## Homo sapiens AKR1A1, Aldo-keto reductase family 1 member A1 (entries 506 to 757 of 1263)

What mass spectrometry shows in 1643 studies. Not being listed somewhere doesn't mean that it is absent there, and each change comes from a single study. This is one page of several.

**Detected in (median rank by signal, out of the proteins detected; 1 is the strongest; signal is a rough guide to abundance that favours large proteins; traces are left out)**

• coronary artery endothelial cells — rank 670 of 3900 (4 studies, 470 to 980)
• A2780 cells — rank 840 of 6100 (4 studies, 360 to 3100)
• RPE1 cells — rank 590 of 3000 (6 studies, 180 to 930)
• HPAC cells — rank 530 of 2400 (3 studies, 400 to 840)
• substantia nigra — rank 750 of 4800 (3 studies, 590 to 1000)
• peripheral blood mononuclear cells — rank 840 of 5900 (5 studies, 160 to 1000)
• DLD-1 cells — rank 710 of 4200 (8 studies, middle half 500 to 960)
• Caki-1 cells — rank 510 of 2200 (3 studies, 23 to 790)
• RKO cells — rank 790 of 5200 (9 studies, middle half 520 to 900)
• HEL92.1.7 cells — rank 830 of 5800 (1 study)
• skin fibroblasts — rank 700 of 4100 (9 studies, middle half 500 to 1000)
• H460 cells — rank 760 of 4800 (2 studies, 700 to 810)
• pluripotent stem cell-derived neurons — rank 700 of 4100 (1 study)
• Panc-1 cells — rank 820 of 5600 (8 studies, middle half 740 to 850)
• 92-1 cells — rank 600 of 2900 (1 study)
• H1299 cells — rank 940 of 7300 (3 studies, 740 to 1800)
• iPSC-derived cardiomyocytes — rank 750 of 4600 (8 studies, middle half 600 to 1000)
• SK-OV-3 cells — rank 640 of 3400 (6 studies, 350 to 860)
• dentate gyrus — rank 770 of 4900 (1 study)
• SK-N-BE(2) cells (Homo sapiens with Human alphaherpesvirus 3) — rank 820 of 5600 (1 study)
• middle temporal gyrus — rank 630 of 3200 (1 study)
• giant cell tumor of bone cells — rank 930 of 7000 (1 study)
• BLM cells — rank 970 of 7700 (1 study)
• hTERT-BJ-5ta fibroblasts — rank 530 of 2300 (1 study)
• LS174T cells — rank 760 of 4700 (2 studies, 500 to 1000)
• head and neck squamous cell carcinoma tumor — rank 1100 of 9200 (1 study)
• SU-DIPGXIII cells — rank 570 of 2600 (1 study)
• SK-N-BE(2)-C cells — rank 760 of 4700 (1 study)
• RC-K8 cells — rank 990 of 7800 (1 study)
• T-ALL cells — rank 770 of 4800 (2 studies, 400 to 1100)
• MM6 cells — rank 860 of 5900 (1 study)
• HCT116 cells — rank 820 of 5300 (33 studies, middle half 570 to 950)
• aortic smooth muscle cells — rank 810 of 5300 (1 study)
• peripheral blood AML blasts — rank 840 of 5500 (1 study)
• DKFZ-BT66 cells — rank 850 of 5700 (1 study)
• AML blasts — rank 860 of 5800 (2 studies, 610 to 1100)
• myoblasts — rank 580 of 2700 (2 studies, 500 to 670)
• differentiated neurons — rank 640 of 3200 (1 study)
• mesangial cells — rank 930 of 6800 (1 study)
• abdominal aorta — rank 280 of 600 (1 study)
• cholangiocytes — rank 980 of 7500 (1 study)
• cultured cancer cells — rank 1000 of 8300 (1 study)
• RD cells — rank 1000 of 7700 (2 studies, 860 to 1100)
• bone marrow stromal cells — rank 600 of 2800 (2 studies, 480 to 720)
• adipocytes — rank 690 of 3700 (2 studies, 620 to 770)
• blood — rank 350 of 950 (3 studies, 190 to 1000)
• epidermal keratinocytes — rank 570 of 2500 (2 studies, 510 to 640)
• sural nerve — rank 350 of 920 (1 study)
• N/TERT keratinocytes — rank 790 of 4700 (1 study)
• premotor cortex — rank 700 of 3700 (1 study)
• pluripotent stem cells — rank 870 of 5600 (1 study)
• iPSC-derived cortical neurons — rank 860 of 5500 (2 studies, 700 to 1000)
• Huh7 xenograft tumor (Homo sapiens with Mus musculus) — rank 770 of 4400 (1 study)
• Hs 766T cells — rank 570 of 2400 (2 studies, 530 to 610)
• gastric cancer cell lines — rank 1000 of 7500 (1 study)
• brown adipocytes — rank 640 of 3100 (1 study)
• HEK293 cells — rank 870 of 5500 (49 studies, middle half 620 to 1200)
• outer annulus fibrosus — rank 460 of 1500 (1 study)
• Caco-2 cells (Homo sapiens with Severe acute respiratory syndrome coronavirus 2) — rank 840 of 5100 (4 studies, 560 to 1400)
• JeKo-1 cells — rank 880 of 5500 (1 study)
• iPSC-derived cardiac cells — rank 980 of 6800 (1 study)
• astrocytes (Homo sapiens with Human immunodeficiency virus 1 with Severe acute respiratory syndrome coronavirus 2) — rank 880 of 5600 (1 study)
• rectal cancer — rank 750 of 4000 (1 study)
• foreskin fibroblasts — rank 650 of 3000 (3 studies, 450 to 1500)
• Calu-3 cells (Homo sapiens with Severe acute respiratory syndrome coronavirus 2) — rank 1000 of 7400 (4 studies, 640 to 1500)
• LS1034 cells — rank 1100 of 7900 (1 study)
• olfactory mucosa — rank 690 of 3300 (1 study)
• HL-60 cells — rank 810 of 4600 (6 studies, 300 to 1300)
• SH-SY5Y cells — rank 1000 of 7300 (14 studies, middle half 730 to 1100)
• A549-hACE2 cells — rank 980 of 6700 (1 study)
• CFPAC-1 cells — rank 560 of 2200 (2 studies, 530 to 580)
• skull — rank 780 of 4200 (2 studies, 650 to 910)
• lung microvascular endothelial cells — rank 810 of 4600 (1 study)
• RERF-LC-KJ cells — rank 680 of 3300 (1 study)
• CD8+ CAR-T cells — rank 960 of 6400 (1 study)
• saliva — rank 330 of 750 (10 studies, middle half 250 to 420)
• sensorimotor cortex — rank 680 of 3200 (1 study)
• MOLM-13 cells — rank 840 of 4800 (4 studies, 680 to 1500)
• AsPC-1 cells — rank 760 of 4000 (3 studies, 680 to 810)
• ovarian clear cell carcinoma cells — rank 950 of 6100 (1 study)
• astrocytes — rank 770 of 4000 (3 studies, 760 to 820)
• PC-3 cells — rank 930 of 5800 (10 studies, middle half 700 to 1200)
• cortical neurons — rank 570 of 2200 (1 study)
• blood neutrophils — rank 760 of 3800 (9 studies, middle half 590 to 890)
• pancreatic ductal adenocarcinoma cells — rank 460 of 1400 (1 study)
• spinal cord — rank 350 of 820 (1 study)
• low-grade serous ovarian carcinoma cell lines — rank 910 of 5500 (1 study)
• DAOY cells — rank 950 of 5900 (2 studies, 670 to 1200)
• SW480 cells — rank 990 of 6500 (9 studies, middle half 920 to 1000)
• ACHN cells — rank 720 of 3400 (1 study)
• IGROV1 cells — rank 890 of 5200 (1 study)
• placenta barrier model — rank 1000 of 7000 (1 study)
• BJ fibroblasts — rank 620 of 2500 (1 study)
• SCaBER cells — rank 910 of 5400 (1 study)
• HCC827 cells — rank 830 of 4500 (2 studies, 550 to 1100)
• MCF7 and T47D cells — rank 1100 of 7400 (1 study)
• granulosa cells — rank 790 of 4000 (4 studies, 490 to 1700)
• subplate — rank 360 of 830 (1 study)
• Tig120 fibroblasts — rank 740 of 3500 (1 study)
• melanoma tumor — rank 660 of 2700 (1 study)
• trophectoderm stem cells — rank 690 of 3000 (1 study)
• neuroepithelial stem cells — rank 720 of 3200 (1 study)
• Huh7 cells (Homo sapiens with SARS coronavirus) — rank 1000 of 6500 (1 study)
• Merkel cell carcinoma xenograft tumor (Homo sapiens with Mus musculus) — rank 1300 of 11000 (1 study)
• SK-N-SH cells (Homo sapiens with Severe acute respiratory syndrome coronavirus 2) — rank 860 of 4600 (1 study)
• meninges — rank 660 of 2800 (2 studies, 550 to 780)
• alveolar type 2 epithelial cells — rank 640 of 2600 (1 study)
• SUIT-2 cells — rank 610 of 2300 (2 studies, 580 to 630)
• bone marrow mesenchymal stromal cells — rank 880 of 4800 (2 studies, 390 to 1400)
• subcutaneous adipose tissue — rank 700 of 3100 (4 studies, 240 to 1600)
• THP-1 cells — rank 840 of 4400 (20 studies, middle half 770 to 1100)
• neuroblastoma cells — rank 500 of 1600 (3 studies, 270 to 1000)
• A673 cells — rank 980 of 5900 (2 studies, 640 to 1300)
• OCI-Ly1 cells — rank 1100 of 7900 (1 study)
• BxPC-3 cells — rank 740 of 3300 (3 studies, 740 to 900)
• bone marrow — rank 790 of 3800 (2 studies, 720 to 860)
• KM12 cells — rank 950 of 5500 (2 studies, 620 to 1300)
• cardiac microtissue — rank 740 of 3300 (1 study)
• myoblasts (Homo sapiens with Zika virus) — rank 730 of 3300 (1 study)
• H1975 cells — rank 700 of 3000 (1 study)
• THP-1 macrophages — rank 720 of 3200 (11 studies, middle half 460 to 780)
• BT-20 cells — rank 1000 of 6000 (2 studies, 57 to 1900)
• lateral ganglionic eminence — rank 360 of 770 (1 study)
• iPSC-derived astrocytes — rank 1100 of 6800 (4 studies, 250 to 1700)
• GP2d cells — rank 1000 of 6200 (1 study)
• H4 neuroglioma cells — rank 770 of 3500 (1 study)
• tumor-associated macrophages — rank 890 of 4700 (2 studies, 120 to 1700)
• activated CD4+ T cells — rank 770 of 3400 (1 study)
• LN-18 cells — rank 620 of 2300 (1 study)
• lymphoblastoid cells — rank 790 of 3600 (2 studies, 700 to 870)
• CHME3 cells — rank 810 of 3800 (1 study)
• Jurkat cells — rank 990 of 5600 (19 studies, middle half 630 to 1100)
• MDA-MB-468 cells — rank 990 of 5600 (5 studies, 880 to 1400)
• SW48 cells — rank 770 of 3400 (1 study)
• OVCAR-8 cells — rank 1000 of 6000 (3 studies, 230 to 1100)
• CaOV3 cells — rank 940 of 5000 (1 study)
• RMG-1 cells — rank 670 of 2500 (1 study)
• A549-hACE2 cells (Homo sapiens with Severe acute respiratory syndrome coronavirus 2) — rank 1100 of 6700 (1 study)
• NB1 cells — rank 1200 of 8300 (2 studies, 1100 to 1300)
• striatum — rank 390 of 840 (1 study)
• HPB-ALL cells — rank 760 of 3200 (1 study)
• bronchial epithelial cells — rank 1000 of 5500 (1 study)
• T24 cells — rank 890 of 4400 (4 studies, 740 to 1200)
• HK-2 cells — rank 920 of 4600 (2 studies, 320 to 1500)
• LM2 cells — rank 1200 of 7400 (1 study)
• HGEK-16 gingival keratinocytes (Homo sapiens with Aggregatibacter actinomycetemcomitans) — rank 780 of 3300 (1 study)
• liver sinusoidal endothelial cells — rank 1100 of 6800 (1 study)
• alveoli — rank 510 of 1400 (1 study)
• HaCaT cells — rank 680 of 2500 (9 studies, middle half 510 to 830)
• metastatic pancreatic ductal adenocarcinoma tumor — rank 1100 of 7000 (1 study)
• NCI-H929 cells — rank 1300 of 8500 (1 study)
• SCC13 cells — rank 910 of 4400 (1 study)
• T cells — rank 850 of 3700 (7 studies, 390 to 1400)
• B cells — rank 740 of 2900 (3 studies, 360 to 790)
• THP-1 cells (Homo sapiens with Semliki Forest virus) — rank 980 of 4900 (1 study)
• bronchial epithelial cells (Homo sapiens with Severe acute respiratory syndrome-related coronavirus) — rank 1000 of 5400 (1 study)
• umbilical cord blood — rank 650 of 2200 (1 study)
• EOL-1 cells — rank 1100 of 5900 (1 study)
• HGEK-16 gingival keratinocytes (Homo sapiens with Aggregatibacter aphrophilus) — rank 800 of 3300 (1 study)
• NCH82 cells — rank 710 of 2600 (1 study)
• testicular peritubular cells — rank 700 of 2600 (2 studies, 420 to 990)
• dorsal subventricular zone — rank 390 of 770 (1 study)
• Caco-2 cells — rank 970 of 4900 (6 studies, 260 to 1500)
• U251 cells — rank 1000 of 5400 (3 studies, 940 to 1300)
• WPMY-1 cells — rank 770 of 3100 (1 study)
• cerebellar white matter — rank 420 of 890 (1 study)
• MCF7-TR cells — rank 790 of 3100 (1 study)
• differentiated SH-SY5Y cells — rank 510 of 1300 (1 study)
• urothelial cells — rank 1200 of 7500 (1 study)
• cerebellum — rank 860 of 3700 (5 studies, 190 to 1100)
• mammary epithelial and breast cancer cell lines — rank 930 of 4300 (1 study)
• MKN cells — rank 670 of 2200 (1 study)
• skeletal muscle organoids — rank 430 of 920 (1 study)
• HMEC-1 cells — rank 820 of 3300 (1 study)
• OCI cells — rank 760 of 2900 (1 study)
• testis — rank 890 of 3900 (2 studies, 870 to 900)
• interventricular septum — rank 1100 of 5400 (1 study)
• OVCAR-3 cells — rank 1300 of 8700 (2 studies, 730 to 1900)
• KYSE-270 cells — rank 1300 of 8300 (1 study)
• bile duct — rank 750 of 2800 (2 studies, 520 to 980)
• gingiva — rank 540 of 1400 (1 study)
• 786-O cells — rank 630 of 1900 (2 studies, 520 to 730)
• cervix — rank 310 of 460 (1 study)
• HFFF-TERT fibroblasts (Homo sapiens with Human betaherpesvirus 5) — rank 1200 of 7000 (2 studies, 700 to 1700)
• bone marrow stromal stem cells — rank 880 of 3700 (1 study)
• HFF-1 cells (Homo sapiens with Human betaherpesvirus 5) — rank 1000 of 5100 (1 study)
• JSQ-3 cells — rank 830 of 3300 (1 study)
• cerebellar cortex — rank 490 of 1100 (2 studies, 350 to 640)
• low-density neutrophils — rank 830 of 3200 (1 study)
• urothelial cells (Homo sapiens with BK polyomavirus) — rank 1300 of 7500 (1 study)
• bronchial epithelial cells (Homo sapiens with Severe acute respiratory syndrome coronavirus 2) — rank 1100 of 5400 (1 study)
• glioma stem cells — rank 1200 of 7000 (3 studies, 340 to 2200)
• 3D intestinal model (Homo sapiens with Entamoeba histolytica) — rank 520 of 1200 (1 study)
• PLB-985 cells — rank 1100 of 5900 (1 study)
• 451Lu cells — rank 930 of 4000 (1 study)
• Huh7 cells — rank 1200 of 7000 (12 studies, middle half 740 to 1500)
• left ventricle myocardium — rank 780 of 2700 (2 studies, 330 to 1200)
• NLF cells — rank 890 of 3600 (1 study)
• keratinocytes — rank 950 of 4100 (6 studies, 700 to 1200)
• OCI-AML5 cells — rank 1100 of 5900 (1 study)
• low-grade serous ovarian cancer cells — rank 860 of 3400 (1 study)
• A375R cells — rank 1100 of 5600 (1 study)
• A375 cells — rank 1100 of 5800 (15 studies, middle half 900 to 1400)
• temporal cortex — rank 1000 of 4800 (2 studies, 960 to 1100)
• SK-MEL-2 cells — rank 1200 of 6600 (1 study)
• MelJuSo cells — rank 1100 of 5000 (2 studies, 990 to 1100)
• Huh7 cells (Homo sapiens with Severe acute respiratory syndrome coronavirus 2) — rank 1200 of 5900 (2 studies, 380 to 1900)
• HT-29 cells — rank 1300 of 7100 (6 studies, 880 to 1800)
• SKM-1 cells — rank 1200 of 6000 (1 study)
• chorionic villi — rank 590 of 1500 (1 study)
• HEL cells — rank 1100 of 5500 (1 study)
• bronchoalveolar lavage fluid (Homo sapiens with Severe acute respiratory syndrome coronavirus 2) — rank 410 of 720 (1 study)
• SUIT-2.028 cells — rank 640 of 1700 (1 study)
• endothelial cells — rank 1000 of 4300 (1 study)
• medial ganglionic eminence — rank 420 of 760 (1 study)
• KMS-34 cells — rank 1000 of 4700 (1 study)
• AML cells — rank 1200 of 5800 (4 studies, 150 to 1600)
• NCI-H1568 cells — rank 1300 of 7200 (1 study)
• B-ALL cells — rank 660 of 1800 (1 study)
• K562 cells — rank 1200 of 5900 (23 studies, middle half 830 to 1500)
• HEK293T cells — rank 1100 of 5300 (44 studies, middle half 760 to 1400)
• amnion — rank 720 of 2100 (1 study)
• U1 cells (Homo sapiens with Human immunodeficiency virus 1) — rank 1300 of 6400 (1 study)
• HGEK-16 gingival keratinocytes (Homo sapiens with Aggregatibacter aphrophilus with Aggregatibacter actinomycetemcomitans) — rank 920 of 3300 (1 study)
• OV81.2 cells — rank 1300 of 7200 (1 study)
• mural thrombus — rank 660 of 1700 (1 study)
• skeletal muscle fibers — rank 790 of 2400 (4 studies, 550 to 1700)
• OCI-AML2 cells — rank 1200 of 5200 (2 studies, 1100 to 1200)
• HGEK-16 gingival keratinocytes — rank 890 of 3100 (1 study)
• SK-HEP-1 cells — rank 970 of 3600 (1 study)
• MCF10A cells — rank 1100 of 4500 (10 studies, middle half 760 to 1600)
• MD55A3 cells — rank 1400 of 7700 (1 study)
• red blood cells — rank 440 of 760 (5 studies, 220 to 460)
• T2 cells — rank 1100 of 4700 (1 study)
• MO3.13 cells — rank 700 of 1800 (4 studies, 320 to 1000)
• epiretinal membrane — rank 560 of 1200 (1 study)
• H292 cells — rank 670 of 1700 (1 study)
• EGI-1 cells — rank 1200 of 5800 (1 study)
• oral squamous cell carcinoma tissue — rank 680 of 1700 (1 study)
• WI-38 cells — rank 820 of 2500 (1 study)
• muscle-tendon tissue — rank 900 of 3000 (1 study)
• platelets — rank 950 of 3300 (6 studies, 480 to 1200)
• WM239A cells — rank 1400 of 7200 (1 study)
• HPAF-II cells — rank 860 of 2700 (3 studies, 580 to 1700)
• induced hepatocytes — rank 1300 of 5900 (1 study)
• AC16 cells — rank 1300 of 6500 (2 studies)
• temporal lobe — rank 1000 of 3800 (1 study)
• stem cell-derived islets — rank 1200 of 4700 (1 study)
• amniotic fluid cells — rank 710 of 1800 (3 studies, 510 to 1100)
• hematopoietic stem cells — rank 1000 of 3500 (1 study)
• stratum corneum — rank 1000 of 3500 (1 study)
• SCC61 cells — rank 980 of 3300 (1 study)